DG 44:3

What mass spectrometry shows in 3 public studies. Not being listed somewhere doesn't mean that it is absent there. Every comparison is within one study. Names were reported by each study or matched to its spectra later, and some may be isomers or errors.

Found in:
  Huh7 cells (Homo sapiens) | 1 study
  Huh-7 Lok cells (Homo sapiens) | 1 study
  blood plasma (Homo sapiens) | 1 study
  temporal cortex (Brodmann area 38) (Homo sapiens) | 1 study
  cerebrum (Mus musculus) | 1 study